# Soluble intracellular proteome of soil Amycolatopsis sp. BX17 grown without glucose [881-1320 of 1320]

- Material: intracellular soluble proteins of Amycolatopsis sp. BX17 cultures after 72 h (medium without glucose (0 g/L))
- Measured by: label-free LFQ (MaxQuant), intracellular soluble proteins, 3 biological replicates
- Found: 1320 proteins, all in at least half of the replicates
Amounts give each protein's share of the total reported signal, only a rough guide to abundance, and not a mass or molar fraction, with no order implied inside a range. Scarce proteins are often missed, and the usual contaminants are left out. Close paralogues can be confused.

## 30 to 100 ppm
Gene name,Name
argC,N-acetyl-gamma-glutamyl-phosphate reductase
aroA,3-phosphoshikimate 1-carboxyvinyltransferase
C791_0013,Pyridoxine 5-phosphate oxidase
C791_0039,DUF1841 family protein
C791_0083,Coenzyme synthetase
C791_0115,"O-antigen export system, ATP-binding protein"
C791_0141,ESX secretion-associated protein EspG
C791_0145,"Transcriptional regulator, AsnC family"
C791_0167,Putative oxidoreductase
C791_0171,Serine-protein kinase RsbW
C791_0310,SAM-dependent methyltransferase
C791_0320,Endopeptidase La
C791_0324,Ubiquinone biosynthesis monooxygenase UbiB
C791_0439,GNAT family N-acetyltransferase
C791_0440,Putative benzaldehyde dehydrogenase oxidoreductase protein
C791_0517,Fatty acid desaturase
C791_0567,3-to-5 exoribonuclease RNase R
C791_0664,Sensor histidine kinase
C791_0665,Thioredoxin reductase
C791_0686,Exoenzymes regulatory protein AepA
C791_0691,ESX secretion-associated protein EspG
C791_0770,Isoprenyl transferase
C791_0799,Deoxycytidine triphosphate deaminase (DUMP-forming)
C791_0881,Glyoxylate reductase
C791_0979,Glycerol-3-phosphate ABC transporter
C791_1023,Segregation and condensation protein B
C791_1117,Alcohol dehydrogenase
C791_1186,Long-chain-fatty-acid--CoA ligase
C791_1353,Putative two-component system response regulator
C791_1405,Poly(Glycerol-phosphate) alpha-glucosyltransferase
C791_1503,N-acetyltransferase domain-containing protein
C791_1508,Stage 0 sporulation protein J
C791_1561,"N5,N10-methylenetetrahydromethanopterin reductase"
C791_1690,FAD-dependent NAD(P)-disulfide oxidoreductase
C791_1740,Membrane-associated zinc metalloprotease
C791_1788,RNaseHII protein
C791_1839,"Transcriptional regulator, TetR family"
C791_1889,"ABC transporter, ATP-binding component"
C791_1950,MoxR-like ATPase
C791_1965,ROK-family transcriptional regulator
C791_2086,"Glycerol-3-phosphate ABC transporter, ATP-binding protein UgpC"
C791_2096,Putative stomatin/prohibitin-family membrane protease
C791_2101,Iron-sulfur cluster carrier protein
C791_2143,Adenylate cyclase
C791_2151,F420-0--gamma-glutamyl ligase
C791_2167,dTDP-4-dehydrorhamnose reductase
C791_2179,Uncharacterized protein
C791_2192,Histidinol-phosphatase
C791_2298,Molybdopterin molybdenumtransferase
C791_2321,Putative serine/threonine protein kinase
C791_2341,"ABC transporter, ATP-binding protein"
C791_2352,GGDEF domain-containing protein
C791_2383,Exopolyphosphatase
C791_2501,Putative acyl-CoA dehydrogenase
C791_2544,"ABC transporter, ATP-binding protein"
C791_2616,Glutamate--cysteine ligase
C791_2643,Putative hydrolase
C791_2647,Acetoacetyl-CoA synthetase
C791_2671,Putative ATP/GTP-binding protein
C791_2673,Roadblock/LAMTOR2 domain-containing protein
C791_2763,Putative hydroxylase
C791_2912,Carnitine dehydratase
C791_2934,Proline dehydrogenase (Proline oxidase)
C791_2943,Alkaline shock protein 23
C791_2975,Putative sodium-dependent galactose transporter
C791_2998,Enoyl-CoA hydratase
C791_3114,Amidase
C791_3120,Tartrate dehydrogenase
C791_3123,DUF3830 domain-containing protein
C791_3204,Uncharacterized protein
C791_3277,EcsC family protein
C791_3405,Formaldehyde dehydrogenase MscR
C791_3489,Alkaline phosphatase family protein
C791_3726,Putative formate dehydrogenase oxidoreductase protein
C791_3773,Enoyl-[acyl-carrier-protein] reductase
C791_3970,D-aminopeptidase
C791_3984,Nitroreductase
C791_4038,Phosphoglycerate mutase
C791_4078,ComA operon protein 2
C791_4407,Dolichol-phosphate mannosyltransferase
C791_4411,"Lysine 2,3-aminomutase"
C791_4467,VOC domain-containing protein
C791_4614,Cold-shock protein
C791_4691,"Polar amino acid ABC transporter, inner membrane subunit"
C791_4739,Luciferase
C791_4786,"Threonine dehydratase, catabolic"
C791_4841,Putative ABC transporter ATP-binding protein
C791_4851,"Transcriptional regulator, TetR family"
C791_4858,Pantothenate kinase
C791_4865,Aminoglycoside 2-N-acetyltransferase
C791_5119,"Catechol 2,3-dioxygenase"
C791_5251,Dihydrolipoamide acetyltransferase component of pyruvate dehydrogenase complex
C791_5289,Formiminotetrahydrofolate cyclodeaminase
C791_5294,Clumping factor B
C791_5298,Alginate biosynthesis regulatory protein AlgR (LytT)
C791_5310,Uncharacterized protein
C791_5315,Putative glycosyltransferase protein
C791_5317,Spore protein YkvP/CgeB glycosyl transferase-like domain-containing protein
C791_5329,Gamma-glutamyltranspeptidase
C791_5358,Ribose-phosphate pyrophosphokinase
C791_5482,2-polyprenyl-6-methoxyphenol hydroxylase
C791_5507,Riboflavin kinase
C791_5605,Creatinine amidohydrolase
C791_5606,Long-chain-fatty-acid--CoA ligase
C791_5662,GCN5-related N-acetyltransferase
C791_5678,Adenosylcobinamide-phosphate guanylyltransferase
C791_5679,Nicotinate-nucleotide--dimethylbenzimidazole phosphoribosyltransferase
C791_5834,Beta-galactosidase
C791_6022,"Transcriptional regulator, XRE family"
C791_6030,L-proline glycine betaine binding ABC transporter protein ProX
C791_6033,Pyridoxamine 5'-phosphate oxidase
C791_6087,Electron transfer flavoprotein-ubiquinone oxidoreductase
C791_6135,Heparinase
C791_6185,UPF0336 protein C791_6185
C791_6205,Carbonic anhydrase
C791_6423,Sugar transporter sugar binding protein
C791_6429,Long-chain-fatty-acid--CoA ligase
C791_6447,ATP-dependent DNA ligase
C791_6451,Uncharacterized protein
C791_6625,Polyphosphate glucokinase
C791_6653,Metallophosphoesterase
C791_6682,"Thiosulfate sulfurtransferase, rhodanese"
C791_6689,Aspartate ammonia-lyase
C791_6756,Putative ATP/GTP-binding protein
C791_6885,Methylcrotonyl-CoA carboxylase biotin-containing subunit
C791_7020,Lipoprotein
C791_7192,"Transcriptional regulator, LacI family"
C791_7267,Gamma-glutamylcyclotransferase
C791_7296,Uncharacterized protein
C791_7319,Sugar ABC transporter integral membrane protein
C791_7347,3-hydroxybutyryl-CoA dehydrogenase
C791_7375,Nicotinamidase
C791_7376,Nicotinate phosphoribosyltransferase
C791_7649,UPF0678 fatty acid-binding protein-like protein C791_7649
C791_7658,Phosphate-binding protein PstS
C791_7706,Putative ATP/GTP-binding protein
C791_7754,Putative DNA-binding protein
C791_7756,Acyl-CoA thioesterase II
C791_7945,Alpha/beta hydrolase-3
C791_8020,ATPase
C791_8136,DUF5313 domain-containing protein
C791_8272,Acetyltransferase
C791_8319,Type VII secretion protein EccE
C791_8392,Uncharacterized protein
C791_8398,Arsenical pump-driving ATPase
C791_8426,"DNA-binding response regulator, LuxR family"
C791_8460,Putative two-component system response regulator
C791_8484,"Limonene-1,2-epoxide hydrolase domain-containing protein"
C791_8622,Sugar uptake ABC transporter sugar-binding protein
hemE,Uroporphyrinogen decarboxylase
ilvD,Dihydroxy-acid dehydratase
ispH,4-hydroxy-3-methylbut-2-enyl diphosphate reductase
lipB,Octanoyltransferase
mraY,Phospho-N-acetylmuramoyl-pentapeptide-transferase
nadK,NAD kinase
nrdR,Transcriptional repressor NrdR
obg,GTPase Obg
panB,3-methyl-2-oxobutanoate hydroxymethyltransferase
pgl,6-phosphogluconolactonase
proC,Pyrroline-5-carboxylate reductase
pyrB,Aspartate carbamoyltransferase
pyrD,Dihydroorotate dehydrogenase (quinone)
pyrE,Orotate phosphoribosyltransferase
recR,Recombination protein RecR
rex,Redox-sensing transcriptional repressor Rex
uvrB,UvrABC system protein B
ybeY,Endoribonuclease YbeY

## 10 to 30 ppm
Gene,Protein name
add,Adenosine deaminase
argH,Argininosuccinate lyase
aroB,3-dehydroquinate synthase
bioB,Biotin synthase
bioD,ATP-dependent dethiobiotin synthetase BioD
C791_0059,L-2-hydroxyglutarate oxidase
C791_0080,3-oxoacyl-[acyl-carrier protein] reductase
C791_0089,1-acyl-sn-glycerol-3-phosphate acyltransferase
C791_0094,Membrane-associated phospholipid phosphatase
C791_0095,Putative integral membrane protein
C791_0110,ESX secretion-associated protein EspG
C791_0114,Putative glycosyl transferase
C791_0120,Cysteine desulfurase
C791_0200,Kanamycin biosynthetic protein
C791_0296,Formyltransferase
C791_0304,PaaX family transcriptional regulator
C791_0334,Integral membrane protein
C791_0339,Glutamine amidotransferase class-I
C791_0361,Mesaconyl-CoA hydratase
C791_0379,"Transcriptional regulator, TetR family"
C791_0382,Carboxymuconolactone decarboxylase
C791_0385,Putative hydrolase
C791_0410,Potassium channel protein
C791_0496,Glycogen phosphorylase
C791_0539,Inosine-uridine preferring nucleoside hydrolase
C791_0545,Isocitrate lyase
C791_0559,Beta-lactamase-like protein
C791_0678,Roadblock/LAMTOR2 domain-containing protein
C791_0714,Phenylacetate-coenzyme A ligase
C791_0774,"Acyl-coenzyme A oxidase 1, peroxisomal"
C791_0776,Uncharacterized protein
C791_0857,"ABC-type Fe3+-siderophore transport system, ATPase component"
C791_0953,N-formylglutamate deformylase
C791_0982,NADH pyrophosphatase
C791_1063,Sensory box/GGDEF family protein
C791_1217,Dihydrofolate reductase
C791_1249,Cysteine synthase
C791_1259,Nitroreductase family deazaflavin-dependent oxidoreductase
C791_1310,Choline dehydrogenase
C791_1408,Putative cytochrome P450 hydroxylase
C791_1454,Putative two-component system response regulator
C791_1485,ADP-ribosylglycohydrolase
C791_1492,tRNA nucleotidyltransferase
C791_1498,Putative RNA polymerase sigma factor
C791_1533,Winged helix DNA-binding domain-containing protein
C791_1604,"Oxidoreductase of aldo/keto reductase family, subgroup 1"
C791_1613,ESX secretion-associated protein EspG
C791_1615,Proline iminopeptidase
C791_1616,Glutamate dehydrogenase
C791_1767,Antibiotic biosynthesis monooxygenase
C791_1996,Pyridoxal phosphate homeostasis protein
C791_1997,Polyphenol oxidase
C791_2018,"Glutamine synthetase, putative"
C791_2112,DUF3117 domain-containing protein
C791_2128,Cytokinin riboside 5-monophosphate phosphoribohydrolase
C791_2150,Lactate transferase
C791_2191,Putative two-component system response regulator
C791_2348,Rrf2-linked NADH-flavin reductase
C791_2468,3-ketoacyl-CoA thiolase
C791_2469,3-oxoacyl-[acyl-carrier protein] reductase
C791_2471,"Transcriptional regulator, TetR family"
C791_2551,"Acyl-CoA dehydrogenase, short-chain specific"
C791_3065,ABC transporter
C791_3083,PAC2 family protein
C791_3101,Acetohydroxy acid synthase
C791_3115,D-3-phosphoglycerate dehydrogenase
C791_3149,Polyhydroxyalkanoic acid synthase
C791_3188,Putative phosphoglycerate mutase family protein
C791_3192,"Serine phosphatase RsbU, regulator of sigma subunit"
C791_3205,Diacylglycerol O-acyltransferase
C791_3253,Secreted protein
C791_3255,Putative pre-16S rRNA nuclease
C791_3263,D-3-phosphoglycerate dehydrogenase
C791_3292,Response regulator receiver
C791_3299,"Thiamin ABC transporter, substrate-binding component"
C791_3524,MoxR-like ATPase
C791_3537,Malonyl CoA-acyl carrier protein transacylase
C791_3643,Potassium efflux system KefA protein
C791_3651,Ribose 5-phosphate isomerase B
C791_3656,"RNA polymerase sigma-70 factor, ECF subfamily"
C791_3731,Dihydrofolate synthase
C791_3738,Mycothiol-dependent maleylpyruvate isomerase metal-binding domain-containing protein
C791_3756,ATP-dependent DNA helicase RecQ
C791_3837,Sensory transduction regulator
C791_3887,Excinuclease ABC subunit A like protein
C791_3894,"Putative amidohydrolase, carbon-nitrogen hydrolase family protein"
C791_3930,Putative ATP/GTP-binding protein
C791_3939,CHAD domain containing protein
C791_4045,RES domain-containing protein
C791_4048,Putative ABC transporter ATP-binding protein
C791_4140,LPXTG-motif cell wall anchor protein
C791_4203,Putative DeoR-family transcriptional regulator
C791_4204,Putative DNA-binding protein
C791_4211,GNAT family N-acetyltransferase
C791_4266,DUF3090 domain-containing protein
C791_4398,Glycerophosphoryl diester phosphodiesterase
C791_4692,Glutamine ABC transporter
C791_4741,WD-40 repeat protein
C791_4750,Metal-binding protein
C791_4796,Zinc-containing alcohol dehydrogenase
C791_4860,"Fructose ABC transporter, ATP-binding component FrcA"
C791_4861,"Fructose ABC transporter, permease component FrcC"
C791_5096,ABC transporter ATP-binding protein
C791_5143,"Transcriptional regulator, TetR family"
C791_5253,"Branched-chain alpha-keto acid dehydrogenase, E1 component, alpha subunit"
C791_5355,"Transcriptional regulator, TetR family"
C791_5365,L-malyl-CoA/beta-methylmalyl-CoA lyase
C791_5376,Patatin
C791_5557,Putative oxidoreductase
C791_5604,PaaX family transcriptional regulator
C791_5621,ATP-dependent helicase HrpA
C791_5638,Arginase/agmatinase/formiminoglutamase
C791_5642,N-acetyl-1-D-myo-inosityl-2-amino-2-deoxy-alpha-D-glucopyranoside deacetylase MshB
C791_5686,ChlI component of cobalt chelatase
C791_5922,D-serine deaminase
C791_5926,Putative sugar transporter sugar-binding protein
C791_5996,Methyltransferase
C791_6043,Putative excisionase
C791_6065,Thiol disulfide oxidoreductase
C791_6067,Ccs1/ResB-related putative cytochrome C-type biogenesis protein
C791_6123,"NG,NG-dimethylarginine dimethylaminohydrolase 1"
C791_6133,Asparagine synthetase
C791_6155,Butirosin biosynthesis protein H N-terminal domain-containing protein
C791_6161,Glucose-1-phosphate thymidylyltransferase
C791_6181,S-adenosyl methyltransferase
C791_6260,DUF418 domain-containing protein
C791_6353,Putative acetyltransferase
C791_6568,Transglutaminase domain protein
C791_6593,"N-acetyl-L,L-diaminopimelate deacetylase"
C791_6599,DUF3039 domain-containing protein
C791_6607,"Ribose ABC transport system, permease protein RbsC"
C791_6626,Inositol-1-monophosphatase
C791_6678,DUF4440 domain-containing protein
C791_6763,Putative peptidase
C791_6887,Isovaleryl-CoA dehydrogenase
C791_6902,Alkyl hydroperoxide reductase subunit C-like protein
C791_6904,Cell envelope-associated transcriptional attenuator
C791_6939,Putative integral membrane protein
C791_6945,Uncharacterized protein
C791_6968,PPOX class F420-dependent enzyme
C791_7048,Uncharacterized protein
C791_7089,SARP family transcriptional regulator
C791_7091,Ectoine hydroxylase
C791_7104,Glyoxalase family protein
C791_7124,PhnB protein
C791_7146,Putative amino acid export carrier protein
C791_7288,Aldo-keto reductase
C791_7289,Aldo-keto reductase
C791_7338,Helix-turn-helix transcriptional regulator
C791_7400,Bifunctional deaminase-reductase domain protein
C791_7477,YtxH domain-containing protein
C791_7550,DUF3151 domain-containing protein
C791_7575,ESX secretion-associated protein EspG
C791_7751,Helix-turn-helix transcriptional regulator
C791_8007,Phosphoglycerate mutase family
C791_8123,DUF1905 domain-containing protein
C791_8341,Long-chain-fatty-acid--CoA ligase
C791_8420,Putative ABC transporter ATP-binding subunit
C791_8424,3-oxoacyl-[acyl-carrier protein] reductase
C791_8434,DUF6802 domain-containing protein
C791_8454,Putative chloride peroxidase
C791_8458,Threonine dehydratase
C791_8476,Serine/threonine phosphatase PPP
C791_8537,Modular polyketide synthase
dnaA,Chromosomal replication initiator protein DnaA
dnaG,DNA primase
dxr,1-deoxy-D-xylulose 5-phosphate reductoisomerase
ectA,"L-2,4-diaminobutyric acid acetyltransferase"
fmt,Methionyl-tRNA formyltransferase
hisC,Histidinol-phosphate aminotransferase
hutI,Imidazolonepropionase
ispE,4-diphosphocytidyl-2-C-methyl-D-erythritol kinase
ku,Non-homologous end joining protein Ku
leuC,3-isopropylmalate dehydratase large subunit
menB,"1,4-dihydroxy-2-naphthoyl-CoA synthase"
murC,UDP-N-acetylmuramate--L-alanine ligase
murD,UDP-N-acetylmuramoylalanine--D-glutamate ligase
mutM,Formamidopyrimidine-DNA glycosylase
nhaA,Na(+)/H(+) antiporter NhaA
nusB,Transcription antitermination protein NusB
prfB,Peptide chain release factor 2
pyrR,Bifunctional protein PyrR
rlmN,Probable dual-specificity RNA methyltransferase RlmN
sepF,Cell division protein SepF
tam,Trans-aconitate 2-methyltransferase
trmB,tRNA (guanine-N(7)-)-methyltransferase
trmD,tRNA (guanine-N(1)-)-methyltransferase
tsaD,tRNA N6-adenosine threonylcarbamoyltransferase
ung,Uracil-DNA glycosylase
xylA,Xylose isomerase

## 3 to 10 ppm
Gene,Protein name
bioA,Adenosylmethionine-8-amino-7-oxononanoate aminotransferase
C791_0303,Putative ABC transporter ATP-binding protein
C791_0305,Enoyl-CoA hydratase
C791_0362,DUF2332 domain-containing protein
C791_0607,Fatty acid desaturase
C791_0696,"7,8-dihydroneopterin aldolase"
C791_0706,Transcription accessory protein
C791_1323,Copper resistance protein D
C791_1551,MBL fold metallo-hydrolase
C791_1699,Uncharacterized protein
C791_1761,Isochorismatase
C791_1838,"Transcriptional regulator, IclR family"
C791_1870,Epi-inositol hydrolase
C791_2165,"Glycosyl transferase, family 2"
C791_2265,"Glycosyl transferase, family 2"
C791_2357,Nicotinamidase/isochorismatase family protein
C791_2503,ROK-family transcriptional regulator
C791_2535,Gamma-glutamylcyclotransferase AIG2-like domain-containing protein
C791_2637,Molecular chaperone Hsp90
C791_2739,Transglutaminase-like enzyme
C791_2859,Periplasmic amino acid-binding protein
C791_2921,"Serine/threonine protein kinase PrkC, regulator of stationary phase"
C791_2966,Aminoglycoside phosphotransferase domain-containing protein
C791_3039,Threonine synthase
C791_3221,Thymidylate kinase
C791_3232,Mannose-6-phosphate isomerase
C791_3266,"PTS system, N-acetylglucosamine-specific IIB component protein"
C791_3480,"Ribose ABC transport system, ATP-binding protein RbsA"
C791_3768,Putative glyoxylase
C791_3935,Lipid A export ATP-binding/permease protein MsbA
C791_3951,Enoyl-CoA hydratase
C791_3974,Translation elongation factor G-related protein
C791_4180,Putative oxidoreductase
C791_4199,Short-chain dehydrogenase/reductase SDR
C791_4688,DUF403 domain-containing protein
C791_4792,"Transcriptional regulator, MarR family"
C791_5102,LacI-family transcriptional regulator
C791_5313,Flagellar basal body-associated protein FliL
C791_5341,L-proline glycine betaine ABC transport system permease protein ProV
C791_5360,NAD-dependent epimerase/dehydratase
C791_5387,Serine/threonine-protein kinase PknA
C791_5994,"Transcriptional regulator, XRE family"
C791_6072,AsnC-family transcriptional regulator
C791_6206,2-polyprenyl-6-methoxyphenol hydroxylase
C791_6518,Cell division inhibitor
C791_6523,"Transcriptional regulator, TetR family"
C791_6556,Alpha/beta hydrolase
C791_6564,SalK
C791_6642,Phospho-2-dehydro-3-deoxyheptonate aldolase
C791_6731,Uncharacterized protein
C791_6894,Ribonucleoside-diphosphate reductase
C791_6958,RNA polymerase-binding protein RbpA
C791_6983,"Cell division protein DivIC (FtsB), stabilizes FtsL against RasP cleavage"
C791_7083,ATP-dependent DNA helicase
C791_7312,Putative helicase
C791_7572,Uncharacterized protein
C791_7585,Low-specificity L-threonine aldolase
C791_7721,"Transcriptional regulator, TetR family"
C791_7765,"Transcriptional regulator, TetR family"
C791_7989,HhH-GPD domain-containing protein
C791_8147,ABC transporter
C791_8171,Putative acyl-CoA dehydrogenase
C791_8203,Threonine dehydrogenase
C791_8226,Peptidase M20 domain-containing protein 2
C791_8321,Putative membrane potein
C791_8344,WXG100 family type VII secretion target
C791_8360,Nitroreductase
C791_8455,"L,D-transpeptidase"
C791_8479,Cell division protein FtsK
glnE,Bifunctional glutamine synthetase adenylyltransferase/adenylyl-removing enzyme
hisF,Imidazole glycerol phosphate synthase subunit HisF
mtnA,Methylthioribose-1-phosphate isomerase
pdxS,Pyridoxal 5-phosphate synthase subunit PdxS
pstB,Phosphate import ATP-binding protein PstB
rimO,Ribosomal protein S12 methylthiotransferase RimO
rpsZ,30S ribosomal protein S14 type Z

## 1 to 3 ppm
Gene,Name
C791_1798,Aminopeptidase YpdF
C791_2461,RecA-superfamily ATPase
C791_3478,"Mlc, transcriptional repressor of MalT protein"
C791_5127,"Transcriptional regulator, FUR family"
C791_6598,SpoOM family protein
C791_8331,ESAT-6-like protein
purK,N5-carboxyaminoimidazole ribonucleotide synthase